# Toxoplasma gondii Transmembrane protein (TGGT1_269690)

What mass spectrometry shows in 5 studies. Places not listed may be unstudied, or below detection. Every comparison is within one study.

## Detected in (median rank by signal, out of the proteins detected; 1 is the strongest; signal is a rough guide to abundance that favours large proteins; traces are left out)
tachyzoites; no. 620 of 4400 (3 studies, 500 to 990)
cultured cells; no. 620 of 2600 (1 study)

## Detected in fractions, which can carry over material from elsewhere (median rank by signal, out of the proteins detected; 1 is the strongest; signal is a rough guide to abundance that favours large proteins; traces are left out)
tachyzoites, secreted proteins; no. 47 of 610 (1 study)
tachyzoites, vesicle-depleted supernatant; no. 66 of 510 (1 study)

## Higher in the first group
iron depletion (deferoxamine) vs control [Toxoplasma gondii GT1 tachyzoites purified from infected human foreskin fibroblast cultures]: 1.6× (n=3)